Homo sapiens Calcium-responsive transactivator (SS18L1)

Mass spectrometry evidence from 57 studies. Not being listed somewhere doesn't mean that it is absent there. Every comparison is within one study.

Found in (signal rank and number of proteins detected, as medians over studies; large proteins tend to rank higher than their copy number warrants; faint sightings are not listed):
iPSC-derived dopaminergic neurons: #400 of 8800 (1 study)
neurons: #810 of 5800 (1 study)
double-positive cells: #1100 of 5800 (1 study)
SK-N-BE(2) cells: #1800 of 7600 (1 study)
telencephalic organoids: #1700 of 5900 (1 study)
neural progenitor cells: #1800 of 5700 (1 study)
SK-N-BE(2)-C cells: #2000 of 4700 (1 study)
NBL-S cells: #1900 of 3900 (1 study)
cerebral organoids: #3300 of 7800 (1 study)
Caco-2 cells: #3900 of 7400 (1 study)
MCF-7 cells: #4000 of 7400 (1 study)
iPSC-derived neurons: #3800 of 6600 (1 study)
Caco-2 cells (Homo sapiens with Severe acute respiratory syndrome coronavirus 2): #4100 of 7400 (1 study)
Merkel cell carcinoma xenograft tumor (Homo sapiens with Mus musculus): #5000 of 11000 (1 study)
Calu-3 cells: #4200 of 7400 (1 study)
Huh7 cells: #4300 of 7500 (2 studies, 4200 to 4500)
Calu-3 cells (Homo sapiens with Severe acute respiratory syndrome coronavirus 2): #4400 of 7400 (1 study)
iPSC-derived retinal pigment epithelium: #4600 of 7600 (1 study)
Huh7 cells (Homo sapiens with Severe acute respiratory syndrome coronavirus 2): #4600 of 7600 (1 study)
HepG2 cells: #4600 of 7300 (1 study)
U2OS cells: #4700 of 7500 (2 studies, 4500 to 5000)
mesenchymal stem cells: #4500 of 6800 (1 study)
SH-SY5Y cells: #4800 of 7500 (5 studies, 2800 to 6400)
iPSC-derived neuronal cells: #4800 of 7600 (1 study)
induced neurons: #4900 of 7600 (3 studies, 4400 to 5100)
BE(2)-C cells: #4900 of 7400 (1 study)
SW480 cells: #5300 of 8500 (1 study)
293T cells: #5100 of 7600 (1 study)
iPSC-derived neural cells: #5300 of 8300 (1 study)
293T cells (Homo sapiens with Severe acute respiratory syndrome coronavirus 2): #5100 of 7600 (1 study)
induced pluripotent stem cells: #5300 of 7900 (1 study)
lentoid bodies: #5600 of 8700 (1 study)
LS180 cells: #6800 of 11000 (1 study)
MDA-MB-468 cells: #7200 of 11000 (1 study)
iPSC-derived cardiomyocytes: #7500 of 11000 (1 study)

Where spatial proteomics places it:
nucleus: NCI-H1568 cells, NCI-H2009 cells, NCI-H727 cells, HEK293 cells, iNeurons

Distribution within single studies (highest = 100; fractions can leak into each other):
MCF7 cells 100, HCC1569 cells 100, SK-BR-3 cells 71, LCC2 cells 56, down to HCC1187 cells 41
MCF7 cells 100, MDA-MB-157 cells 84, HCC1419 cells 67, T47D cells 66, down to CAL-51 cells 37
HCC1599 cells 100, HCC2157 cells 73, SUM185PE cells 71, MDA-MB-468 cells 43, down to HCC1937 cells 28
MOLT-3 cells 100, HPB-ALL cells 97, ALL-PO cells 90, COG-LL-394h cells 87, down to MOLT-16 cells 39

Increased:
human neural stem cells differentiated in culture for 14 days vs human neural stem cells in culture; 14 days of differentiation (PBS) vs undifferentiated: 2.3× (n=3)
H9 human embryonic stem cells differentiating into induced neurons by NGN2 induction; day 6 vs day 0 of neuronal differentiation: 2.6× (n=2)
H9 human embryonic stem cells differentiating into induced neurons by NGN2 induction; day 8 vs day 0 of neuronal differentiation: 2.7× (n=2)
H9 human embryonic stem cells differentiating into induced neurons by NGN2 induction; day 10 vs day 0 of neuronal differentiation: 2.8× (n=2)
H9 human embryonic stem cells differentiating into induced neurons by NGN2 induction; day 12 vs day 0 of neuronal differentiation: 4.9× (n=2)
human iPSC-derived cells carrying doxycycline-inducible NGN2, cultured feeder-free; day 7 of neuronal induction vs undifferentiated iPSCs: quantified only in Day 7 neurons (n=3)
human iPSC-derived cells carrying doxycycline-inducible NGN2, cultured feeder-free; day 14 of neuronal induction vs undifferentiated iPSCs: quantified only in Day 14 neurons (n=3)
human Ff-I01 iPSCs differentiated into hepatocyte-like cells in 2D culture; day 7 of differentiation vs day 0 iPSCs: 2× (n=3)
human Ff-I01 iPSCs differentiated into hepatocyte-like cells in 2D culture; day 9 of differentiation vs day 0 iPSCs: 1.8× (n=3)
human Ff-I01 iPSCs differentiated into hepatocyte-like cells in 2D culture; day 11 of differentiation vs day 0 iPSCs: 1.9× (n=3)
human Ff-I01 iPSCs differentiated into hepatocyte-like cells in 2D culture; day 13 of differentiation vs day 0 iPSCs: 2.4× (n=3); this study has 2 more such comparisons
human K029A melanoma cells; pitavastatin (24 h) vs DMSO, in BRAF-inhibitor resistant cells: 1.3× (n=3)
human PANC-1 pancreatic cancer cells; RMC-7977 (168 h) vs DMSO: 1.7× (n=3)
human PaTu-8988T pancreatic cancer cells; 5 uM brequinar (24 h) vs DMSO: 1.5× (n=3)
human ReNcell neural stem cells differentiated into neurons; day 3 vs day 0 of neuronal induction, 2D culture: 1.7× (n=2)
human ReNcell neural stem cells differentiated into neurons; day 8 vs day 0 of neuronal induction, 2D culture: 1.6× (n=2)
human SH-SY5Y neuroblastoma cells; differentiated vs undifferentiated, wild type: 2.7× (n=3)

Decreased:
human Caco-2 cells; TNFa-mix vs untreated: quantified only in untreated (n=6)
proliferative early-passage human IMR90 lung fibroblasts; DMAG-17 (3 days) vs untreated: 1.7× (n=3)
human K029A melanoma cells; chronic BRAF-inhibitor resistant vs parental, both DMSO-treated: 7.1× (n=3)
human MCF7 breast cancer cells; STARD7 shRNA knockdown vs control shRNA: 2.9× (n=3)
human induced pluripotent stem cell-derived retinal pigment epithelium monolayers; 48 h after enzymatic dissociation vs undissociated monolayer: 1.3× (n=3)
human SK-N-BE2 neuroblastoma cells; VZV infection (30 h) vs uninfected: quantified only in uninfected (n=4)
human SW1222 colorectal cancer cells; hypoxia vs normoxia, both at pH 6.4: 3.1× (n=3)
human SW1222 colorectal cancer cells; acidic pH 6.4 vs pH 7.4, both in hypoxia: 1.8× (n=3)
human WERI-RB1 retinoblastoma cells; etoposide-resistant WERI-ETOR vs parental WERI-RB1: 1.7× (n=5)

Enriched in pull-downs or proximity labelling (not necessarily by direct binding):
anti-EZH2 pull-downs from human DIPG007 diffuse midline glioma cells vs anti-IgG control pull-downs from human DIPG007 diffuse midline glioma cells; EZH2 pull-down vs IgG control: quantified only in EZH2 IP (n=3)
APEX proximity-labelling streptavidin pull-downs from human HEK293 cells expressing mu-opioid receptor; EYA4-APEX vs cytosolic APEX: 27× (n=3)
anti-HA immunoprecipitates from human HEK293 Flp-In T-REx FAM136A knockout cells grown on glucose; HA-CCDC127 pull-down vs mock, both in FAM136A knockout cells: quantified only in HA-CCDC127 (n=4)
nuclear extracts of human embryonic stem cell-derived retinal pigmented epithelium (hES-RPE) cells; BRG1 immunoprecipitation vs IgG control: quantified only in BRG1 IP (n=3)
co-immunoprecipitations from nuclear fractions of human NCI-H660 cells; anti-BAF155 pull-down vs rabbit IgG control: quantified only in BAF155 H660 (n=3)
anti-TBC1D4 immunoprecipitates from human skeletal muscle; anti-TBC1D4 pull-down (basal) vs control IgG: 2.1× (n=4)
anti-TBC1D4 immunoprecipitates from human skeletal muscle; anti-TBC1D4 pull-down (insulin-stimulated) vs control IgG: 2.1× (n=4)
anti-ARID1A co-immunoprecipitations from human UROtsa urothelial cells; ARID1A antibody pull-down vs IgG control: quantified only in ARID1A IP (n=3)

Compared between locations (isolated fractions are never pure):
human neural stem cells; nucleus vs whole cell input: 5.3× higher (n=4)
Homo sapiens; hSYN1::dTomato+ neurons vs SOX2::EGFP+ progenitors at day 40: 2.3× higher (n=3)
Homo sapiens; hSYN1::dTomato+ neurons vs SOX2::EGFP+ progenitors at day 60: 1.6× higher (n=3)
Homo sapiens; hSYN1::dTomato+ neurons vs SOX2::EGFP+ progenitors at day 90: 1.5× higher (n=3)
Homo sapiens; hSYN1::dTomato+ neurons vs SOX2::EGFP+ progenitors at day 120: 1.4× higher (n=3)

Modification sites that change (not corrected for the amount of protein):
K13 acetylation (O75177): human JJN3 multiple myeloma cells; KANSL2 knockout vs wild type: 1.5× higher (n=4)